# VacJ lipoprotein (vacJ) in Pseudomonas putida

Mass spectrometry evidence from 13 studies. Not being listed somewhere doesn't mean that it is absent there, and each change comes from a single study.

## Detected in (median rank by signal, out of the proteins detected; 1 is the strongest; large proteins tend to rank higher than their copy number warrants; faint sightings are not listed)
- cultured cells	no. 770 of 1900 (12 studies, middle half 650 to 1000)

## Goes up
- isoprenol vs no isoprenol [Pseudomonas putida KT2440 strain HGL0640 cultured in M9 glucose medium]: 1.9-fold (n=3)
- acetate vs glucose as carbon source [Pseudomonas putida KT2440 wild-type strain cultures]: 1.6-fold (n=3)

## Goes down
- p-coumarate added to D-alanine and L-malate vs D-alanine and L-malate alone [engineered Pseudomonas putida KT2440 strain grown in M9 minimal medium]: 7-fold (n=3)

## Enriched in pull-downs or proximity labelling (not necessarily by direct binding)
- PQQ2 probe vs native PQQ [Pseudomonas putida KT2440 cells labeled in situ and enriched on streptavidin]: 5.2-fold (n=4)
- PQQ6 probe vs native PQQ [Pseudomonas putida KT2440 cells labeled in situ and enriched on streptavidin]: 2.1-fold (n=4)